Title: Cavia porcellus Hnrnph1, Uncharacterized protein

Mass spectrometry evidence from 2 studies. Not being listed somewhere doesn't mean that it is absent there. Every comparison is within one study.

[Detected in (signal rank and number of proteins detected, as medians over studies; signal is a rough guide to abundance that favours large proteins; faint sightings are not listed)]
• retina | rank 200 of 6600 (1 study)
• choroid | rank 500 of 6700 (1 study)
• sclera | rank 740 of 6100 (1 study)
• cochlea | rank 480 of 1300 (1 study)